# Streptomyces coelicolor SCO0462 (2-dehydropantoate 2-reductase)

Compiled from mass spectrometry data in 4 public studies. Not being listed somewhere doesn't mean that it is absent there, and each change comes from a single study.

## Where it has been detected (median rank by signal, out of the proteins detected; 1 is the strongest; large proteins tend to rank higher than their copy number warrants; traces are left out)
  cultured cells [no. 700 of 1900 (4 studies, 500 to 770)]

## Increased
  Streptomyces coelicolor colonies grown on SFM agar; strain 2H1I vs wild type: 2.2x (n=3)
  Streptomyces coelicolor colonies grown on SFM agar; strain 8H1B vs wild type: 1.5x (n=3)
  Streptomyces coelicolor colonies grown on SFM agar; strain 9H1A vs wild type: 1.7x (n=3)